**Gtf2b Transcription initiation factor IIB in Mus musculus [P62915]**

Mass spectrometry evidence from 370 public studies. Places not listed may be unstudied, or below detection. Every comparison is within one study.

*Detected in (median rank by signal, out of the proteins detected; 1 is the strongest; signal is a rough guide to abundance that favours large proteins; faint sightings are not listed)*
peritoneal macrophages | rank 530 of 6800 (1 study)
activated CD4+ T cells | rank 750 of 4600 (2 studies, 620 to 880)
Th17 cells | rank 880 of 6000 (1 study)
N9 microglia | rank 1100 of 6300 (1 study)
spleen B cells | rank 1100 of 5900 (2 studies, 850 to 1300)
NSC-34 cells | rank 1100 of 6300 (1 study)
somites | rank 1500 of 7500 (1 study)
thymus | rank 1500 of 7800 (3 studies, 1000 to 1600)
bone marrow pro/pre-B cells | rank 1200 of 4200 (1 study)
bone marrow | rank 1500 of 6200 (3 studies, 1300 to 3100)
neural stem cells | rank 1500 of 6000 (2 studies, 1400 to 1600)
anterior presomitic mesoderm | rank 1700 of 7500 (1 study)
retinal progenitor cells | rank 1400 of 4700 (1 study)
CD8+ T cells | rank 1700 of 6600 (13 studies, middle half 1500 to 2000)
CGR8 cells | rank 1600 of 6000 (1 study)
posterior presomitic mesoderm | rank 1800 of 7400 (1 study)
blood progenitor cells | rank 1900 of 8300 (1 study)
head | rank 1600 of 5800 (1 study)
intestinal smooth muscle | rank 670 of 960 (1 study)
CD4+ T cells | rank 1700 of 6100 (9 studies, middle half 1700 to 2200)
pre-B cells | rank 1200 of 3000 (2 studies)
tail tendon | rank 1100 of 2300 (1 study)
activated B cells | rank 1900 of 7800 (2 studies, 1900 to 2000)
pancreatic cancer organoids | rank 1600 of 5100 (1 study)
jejunum | rank 1800 of 6700 (2 studies, 1200 to 2400)
spermatogonia | rank 2000 of 7300 (1 study)
immortalized bone marrow-derived macrophages | rank 1400 of 3900 (4 studies, 960 to 2300)
neuroblastoma tumor | rank 2100 of 8200 (2 studies, 1400 to 2800)
neocortex | rank 1700 of 5100 (1 study)
mast cells | rank 1900 of 6600 (1 study)
embryo head | rank 2000 of 7400 (1 study)
glomeruli | rank 2300 of 9700 (1 study)
marginal zone B cells | rank 1700 of 4900 (1 study)
splenic marginal zone B cells | rank 1700 of 4900 (1 study)
BV-2 cells | rank 1900 of 6200 (3 studies, 1700 to 2500)
spermatocytes | rank 2000 of 7000 (1 study)
lung adenocarcinoma cells | rank 1800 of 5500 (1 study)
B16-F10 cells | rank 2100 of 7400 (1 study)
T cells | rank 1900 of 6100 (3 studies, 1500 to 2400)
ovary | rank 2100 of 6900 (2 studies, 1200 to 2900)
lymph node T cells | rank 2100 of 7000 (1 study)
ML-1 cells | rank 2100 of 7000 (1 study)
oocytes | rank 1500 of 3700 (3 studies, 860 to 2100)
natural killer cells | rank 1700 of 4600 (2 studies)
round spermatids | rank 2000 of 6100 (2 studies, 1400 to 2500)
full-grown oocytes | rank 1400 of 3200 (2 studies, 1400 to 1500)
T-cell blasts | rank 1600 of 4100 (1 study)
hematopoietic progenitor cells | rank 2100 of 6600 (1 study)
iKras PDAC cells | rank 1800 of 5100 (1 study)
MutuDC cells | rank 2100 of 6400 (1 study)
gastruloids | rank 1800 of 5000 (1 study)
neural retina | rank 2000 of 6200 (2 studies, 2000 to 2100)
J774A.1 cells | rank 2000 of 5900 (1 study)
pancreatic cancer cells | rank 2200 of 7100 (1 study)
embryonic cerebral cortex | rank 2100 of 6200 (2 studies, 2000 to 2100)
B cells | rank 2000 of 6000 (3 studies, 1500 to 2800)
naive CD4+ T cells | rank 1600 of 3800 (3 studies, 670 to 1700)
cytotoxic T cells | rank 2100 of 6600 (5 studies, 1800 to 2300)
naive CD8+ T cells | rank 1800 of 4700 (2 studies, 1800 to 1900)
retina | rank 1800 of 4500 (9 studies, middle half 1800 to 2100)
bone marrow monocytes | rank 1700 of 4100 (1 study)
pancreatic epithelial cells | rank 2000 of 5400 (1 study)
kidney glomerulus | rank 2600 of 8800 (1 study)
Ba/F3 cells | rank 1900 of 4900 (3 studies, 1700 to 2800)
femur | rank 2200 of 6200 (1 study)
Th2 cells | rank 2300 of 7200 (2 studies, 1600 to 3100)
induced regulatory T cells | rank 1700 of 3800 (1 study)
embryonic stem cells | rank 2000 of 5100 (22 studies, middle half 1900 to 2300)
activated splenocytes | rank 2000 of 5000 (1 study)
brain endothelial cells | rank 2100 of 5500 (1 study)
pelvis | rank 2200 of 6100 (1 study)
IMG microglial cells | rank 2500 of 7700 (2 studies, 2200 to 2900)
spleen | rank 2300 of 6600 (11 studies, middle half 2000 to 2800)
mammary tumor cells | rank 1500 of 2700 (1 study)
preMegE bone marrow progenitors | rank 1900 of 4200 (1 study)
blood basophils | rank 1800 of 3700 (1 study)
spinal cord macrophages | rank 2700 of 8400 (1 study)
LLC cells | rank 2200 of 5500 (1 study)
1-cell embryo | rank 1500 of 2500 (1 study)
bone marrow-derived macrophages | rank 2300 of 6200 (7 studies, 1500 to 3300)
fibroblasts | rank 2400 of 6400 (2 studies, 2200 to 2500)
CT26 cells | rank 1400 of 2100 (1 study)
MEF cells | rank 2100 of 5100 (1 study)
γδT17 cells | rank 2300 of 6100 (1 study)
preCFU-E bone marrow progenitors | rank 2000 of 4400 (1 study)
MH22a cells | rank 2400 of 6300 (1 study)
forearm bone | rank 2400 of 6400 (1 study)
cortical neurons (Mus musculus with West Nile virus) | rank 2100 of 4800 (1 study)
muscle stem cells | rank 2300 of 5900 (2 studies, 2300 to 2400)
lineage-negative bone marrow cells | rank 1900 of 4000 (1 study)
primary neurons | rank 2900 of 9200 (1 study)
calvaria | rank 2100 of 4600 (1 study)
inhibitory forebrain neurons | rank 1900 of 3800 (1 study)
bone marrow neutrophils | rank 1900 of 4000 (3 studies, 1500 to 2200)
B16 cells | rank 2300 of 5600 (1 study)
microglia | rank 2400 of 6300 (7 studies, 1800 to 4000)
embryo | rank 2300 of 5400 (2 studies, 1800 to 2800)
bone marrow inflammatory monocytes | rank 2500 of 6700 (1 study)
KPK cells | rank 1900 of 3700 (1 study)
immortalized macrophages | rank 2200 of 4900 (1 study)
cortical thymic epithelial cells | rank 1700 of 2900 (1 study)
RAW264.7 cells | rank 2300 of 5300 (3 studies, 1700 to 2300)
embryonic fibroblasts | rank 2500 of 6400 (21 studies, middle half 2000 to 3000)
intestinal crypts | rank 2000 of 3800 (2 studies, 1500 to 2400)
RAW264.7 cells (Mus musculus with Streptococcus suis) | rank 1700 of 2800 (1 study)
lung tumor | rank 2300 of 5000 (2 studies, 1800 to 2800)
Hoxb8-derived macrophages | rank 2400 of 5100 (2 studies, 1900 to 2800)
heart | rank 2700 of 6500 (2 studies, 1700 to 3600)
MIN6 cells | rank 3000 of 8300 (1 study)
late 1-cell embryo | rank 2400 of 5200 (2 studies, 2200 to 2600)
tenocytes | rank 2600 of 6200 (1 study)
cultured microglia | rank 2800 of 7000 (1 study)
pluripotent stem cells | rank 2800 of 7000 (1 study)
C2C12 cells | rank 2600 of 6100 (2 studies, 1800 to 3400)
Neuro-2a cells | rank 2900 of 7200 (2 studies, 2700 to 3000)
cortical astrocytes | rank 2700 of 6500 (1 study)
spleen T cells | rank 2000 of 3300 (1 study)
MII oocytes | rank 2400 of 5200 (3 studies, 1400 to 2900)
AML cells | rank 2500 of 5600 (1 study)
Hoxb8-FL cells | rank 1700 of 2600 (1 study)
muscle satellite cells | rank 1800 of 2700 (1 study)
morula | rank 2000 of 3300 (1 study)
osteoclasts | rank 2000 of 3400 (1 study)
Hoxb8 progenitor cells | rank 2400 of 4800 (1 study)
testis | rank 2900 of 6600 (6 studies, 1700 to 3500)
cortex | rank 2900 of 6700 (1 study)
BMA3.1A7 cells | rank 2700 of 5500 (1 study)
pancreatic islets | rank 3100 of 7200 (4 studies, 2300 to 4000)
AML12 cells | rank 2300 of 4100 (3 studies, 1900 to 2900)
mammary xenograft tumor (Homo sapiens with Mus musculus) | rank 3300 of 8100 (1 study)
NIH-3T3 cells | rank 2800 of 5700 (5 studies, 2200 to 3200)
late 2-cell embryo | rank 2700 of 5200 (2 studies, 2300 to 3100)
podocytes | rank 3200 of 7400 (1 study)
mIMCD-3 cells | rank 2700 of 5100 (2 studies, 1800 to 3500)
splenic red pulp macrophages | rank 3000 of 6400 (1 study)
KP-1 cells | rank 2300 of 3600 (1 study)
kidney medullary cells | rank 2400 of 4200 (1 study)
cortical neurons | rank 3000 of 6200 (4 studies, 2100 to 3600)
spinal cord neural stem cells | rank 2800 of 5400 (1 study)
Paneth cells (Mus musculus with Salmonella enterica) | rank 2600 of 4600 (1 study)
blastocyst | rank 2500 of 4400 (3 studies, 2100 to 3400)
peritoneal mast cells | rank 2600 of 4700 (1 study)
peritoneal exudate cells | rank 2600 of 4700 (1 study)
CLU177 cells | rank 2500 of 4100 (1 study)
Paneth cells | rank 2600 of 4600 (1 study)
intestine | rank 3400 of 7600 (3 studies, 2500 to 3600)
forebrain excitatory neurons | rank 2700 of 4700 (1 study)
forebrain | rank 3400 of 7600 (1 study)
mini-oocytes | rank 3100 of 6000 (1 study)
cardiac outflow tract | rank 3200 of 6200 (1 study)
colon | rank 3800 of 8800 (3 studies, 3600 to 4000)
GT1-7 cells | rank 2400 of 3700 (1 study)
intestinal epithelial cells | rank 3500 of 7300 (1 study)
lung | rank 3600 of 7400 (8 studies, middle half 2800 to 3800)
NCU10K cells | rank 2500 of 3600 (1 study)
small cell lung cancer cells | rank 3200 of 5700 (1 study)
preosteoclasts | rank 3100 of 5600 (1 study)
Pfa1 cells | rank 2700 of 4100 (1 study)
blood myeloid cells | rank 3300 of 6000 (1 study)
spinal cord stem cell cultures | rank 3000 of 4900 (1 study)
astrocytes | rank 3500 of 6800 (2 studies, 3100 to 3900)
liver sinusoidal endothelial cells | rank 3400 of 6500 (1 study)
lung neutrophils | rank 2800 of 4200 (1 study)
glomerulus | rank 3500 of 6300 (3 studies, 1100 to 3600)
primary myoblasts | rank 3400 of 6000 (1 study)
glomerular endothelial cells | rank 2800 of 4000 (1 study)
lung fibroblasts | rank 3700 of 7100 (1 study)
large intestine | rank 3800 of 7300 (1 study)
cerebellum | rank 3600 of 6600 (5 studies, 2100 to 4400)
kidney | rank 3800 of 7100 (8 studies, middle half 3500 to 4200)
midbrain | rank 3200 of 5100 (1 study)
hepatoma cells | rank 4200 of 8600 (1 study)
Hepa 1-6 cells | rank 3500 of 6100 (2 studies, 3000 to 4000)
bEnd.3 cells | rank 3300 of 5300 (2 studies, 3200 to 3400)
hippocampus | rank 3900 of 7300 (6 studies, 1600 to 5000)
LM3 cells | rank 3500 of 5800 (1 study)
paw skin | rank 3800 of 6900 (2 studies, 3500 to 4100)
primary hepatocytes | rank 3200 of 4900 (2 studies)
prefrontal cortex | rank 3700 of 6400 (1 study)
stomach | rank 4000 of 7700 (3 studies, 3600 to 4100)
colon epithelial cells | rank 3800 of 6800 (3 studies, 2100 to 4100)
brown adipose tissue | rank 3800 of 6600 (2 studies, 2600 to 5000)
frontal cortex | rank 3500 of 5400 (2 studies, 2900 to 4000)
liver | rank 3800 of 6600 (27 studies, middle half 3300 to 4400)
skin fibroblasts | rank 3500 of 5400 (1 study)
skeletal muscle | rank 4100 of 7500 (2 studies, 4100 to 4200)
pancreas | rank 4100 of 7400 (2 studies, 3100 to 5100)
hippocampal neurons | rank 4100 of 7300 (2 studies, 4000 to 4200)
gonadal white adipocytes | rank 4400 of 7600 (1 study)
E0771 cells | rank 3900 of 6000 (1 study)
ileum | rank 4000 of 6100 (1 study)
hepatocytes | rank 4400 of 7100 (2 studies, 4100 to 4600)
striatum | rank 4200 of 6500 (3 studies, 3300 to 4800)
kidney tubules | rank 4200 of 6600 (1 study)
subcutaneous white adipose tissue | rank 4400 of 7100 (2 studies, 3900 to 4900)
thalamus | rank 4900 of 8800 (1 study)
cerebral cortex | rank 4400 of 7000 (5 studies, 1400 to 4800)
visceral adipose tissue | rank 4900 of 8700 (1 study)
brain | rank 4700 of 7700 (8 studies, middle half 4500 to 5100)
hypothalamus | rank 4400 of 6700 (2 studies, 4300 to 4600)
thoracic aorta | rank 4900 of 7900 (1 study)
adipose tissue | rank 4400 of 6500 (1 study)
dorsal root ganglion | rank 5200 of 8800 (2 studies, 4600 to 5800)
subcutaneous adipose tissue | rank 5200 of 8700 (1 study)

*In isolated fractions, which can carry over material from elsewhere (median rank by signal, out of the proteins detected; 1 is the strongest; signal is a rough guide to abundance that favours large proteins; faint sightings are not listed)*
pachytene/diplotene/diakinesis spermatocytes, chromatin | rank 270 of 2000 (1 study)
early differentiated embryonic stem cells, chromatin | rank 630 of 4200 (1 study)
embryonic stem cells, chromatin | rank 780 of 3500 (3 studies, 710 to 1400)
epiblast stem cells, chromatin | rank 900 of 4000 (1 study)
liver, membranes | rank 970 of 3400 (1 study)
brain microvessels, microvascular fragments | rank 1900 of 9100 (1 study)
bone marrow, cytoplasm | rank 2100 of 7300 (1 study)

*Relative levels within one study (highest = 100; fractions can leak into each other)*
thymus 100, spleen 44
late 1-cell embryo 100, MII oocytes 81, blastocyst 77, late 2-cell embryo 72, down to 8-cell embryo 38
microglia 100, BV-2 cells 56, cultured microglia 40
paw skin 100, dorsal root ganglion 63, dorsal spinal cord 41, sciatic nerve 40

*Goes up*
sorafenib vs DMSO — C2C12 mouse myotubes — 1.6× (n=3)
2i + LIF medium vs serum + LIF medium — chromatin purified by SPACE from 46C mouse embryonic stem cells — 1.5× (n=2)
10 µM remdesivir vs infected DMSO control — mouse H2.35 liver epithelial cells — 1.8× (n=3)
Foxn1 overexpression vs GFP control, both in hypoxia — cultured mouse keratinocytes co-cultured with dermal fibroblasts — 1.8×
CpG vs mock — MutuDC dendritic cell line from mouse — 1.6× (n=3)
postnatal day 15 vs day 10 — oocytes isolated from mouse ovaries — 4.6× (n=6)
24 h 2D culture of primary hepatocytes vs whole liver — primary hepatocytes isolated from liver of adult male C57BL/6NTac mice and 2D-cultured vs liver of adult male C57BL/6NTac mice — 3× (n=8)

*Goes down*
methyl beta-cyclodextrin (6 h) vs vehicle — membrane fraction of bone marrow cells from INR leukemic mice cultured ex vivo — 1.5× (n=3)
diet-induced obesity (high-fat diet) vs normal chow control — brown adipose tissue of adult male C57BL/6J mice — 1.6× (n=6)
cycloheximide (12 h) vs untreated (12 h) — cultured early preimplantation embryos of mice — 2.7× (n=2)
72 h of epiblast-like cell induction vs untreated — mouse embryonic stem cells (E14TG2a) differentiated towards epiblast-like cells — 1.6× (n=4)
2iL to serum/LIF for 7 days vs 2iL — mouse E14Tg2a embryonic stem cells — 2× (n=3)
epiblast-like cells (48 h differentiation) vs naive embryonic stem cells, both wild type — epiblast-like cells differentiated for 48 h from mouse J1 embryonic stem cells vs naive mouse J1 embryonic stem cells cultured in 2i/LIF — 1.5× (n=3)
48 h vs 0 h — mouse embryonic stem cell-derived gastruloids — 1.5× (n=3)
day 4 neutrophils vs day 0 progenitors, control cells — neutrophils differentiated from mouse Hoxb8 cells for 4 days vs mouse Hoxb8 cell-derived progenitors, before differentiation — 1.8× (n=3)
Pam3CSK4 priming then transfected Kdo2-lipid A vs untreated — immortalized bone-marrow-derived macrophages from mice — 1.5× (n=3)
4 weeks vs 1 week of age — kidney of C57BL/6J mice — 1.6× (n=10)
4 weeks vs 1 week of age — liver of C57BL/6J mice — 2× (n=10)
IgE, IL-4 and IL-33 vs untreated — cultured primary mouse mast cells — 1.6× (n=4)
4F mini-oocytes (day 21) vs in vivo fully grown oocytes — oocyte-like cells (mini-oocytes) induced in culture from mouse embryonic stem cells vs fully grown oocytes collected from ovaries of mice — 4× (n=3)
8F mini-oocytes (day 21) vs in vivo fully grown oocytes — oocyte-like cells (mini-oocytes) induced in culture from mouse embryonic stem cells vs fully grown oocytes collected from ovaries of mice — 4× (n=3)
beta-cell Vps41 knockout vs floxed control — pancreatic islets of female mice — 1.6× (n=3)
IFN-γ activation vs resting — phagosomes isolated from RAW264.7 mouse macrophages — 1.9× (n=3)
round spermatids vs late diplotene spermatocytes — sorted male germ cells from mouse testis — 1.5× (n=3)

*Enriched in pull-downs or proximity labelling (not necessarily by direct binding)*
MECP2 BioID pull-down vs luciferase BioID control — BioID streptavidin pull-downs from cultured mouse cortical neurons — 2.8× (n=3)
10 µM sterculic acid vs vehicle, no LPS — streptavidin pull-downs of biotin-tetrazine clicked proteins from mouse DC2.4 dendritic cells — 2.6× (n=3)
10 µM sterculic acid vs vehicle, both after 100 ng/mL LPS for 24 h — streptavidin pull-downs of biotin-tetrazine clicked proteins from mouse DC2.4 dendritic cells — 2× (n=3)
EdU pulse-chase (2 h) vs DMSO control with 2 h chase — streptavidin pull-downs of EdU-labelled DNA-bound proteins from murine polyomavirus-infected C57 mouse embryonic fibroblasts — 8.3× (n=5)
anti-RNAPII pull-down vs IgG control, DMSO-treated cells — immunoprecipitates from mouse DPY30-mAID embryonic stem cells — 21× (n=3)
anti-RNAPII pull-down vs IgG control, auxin-treated cells (8 h) — immunoprecipitates from mouse DPY30-mAID embryonic stem cells — 27× (n=3)
POLE3-TurboID pull-down vs control — streptavidin pull-downs of biotinylated proteins from S-phase synchronized mouse NIH3T3 cells — quantified only in POLE3 (n=2)

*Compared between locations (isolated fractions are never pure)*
isolated brain endothelial cells vs full brain tissue — Mus musculus — 2.6× higher (n=4)
GFP-positive interneurons vs GFP-negative cells, both from sham mice — Mus musculus — 2.1× higher (n=6)
GFP-positive interneurons vs GFP-negative cells, both sham — Mus musculus — 3.6× higher (n=6)
nucleus vs cytosol — mouse neural stem cells — 1.5× lower (n=4)
outer nuclear layer vs photoreceptor segments, in control mice — Mus musculus — 6.9× higher (n=6)
epithelial cell-enriched fraction vs whole jejunum tissue — Mus musculus — 1.5× lower (n=9)
TIS vs parental cell lysate — Mus musculus T-cell blasts — quantified only in CD4 T cells (n=3)
exosomes vs parental cell lysate — Mus musculus T-cell blasts — 26× lower (n=3)
TIS vs parental cell lysate — Mus musculus T-cell blasts — 18× lower (n=3)
exosomes vs parental cell lysate — Mus musculus T-cell blasts — quantified only in CD8 T cells (n=3)
thymus vs spleen — Mus musculus — 2× higher (n=3)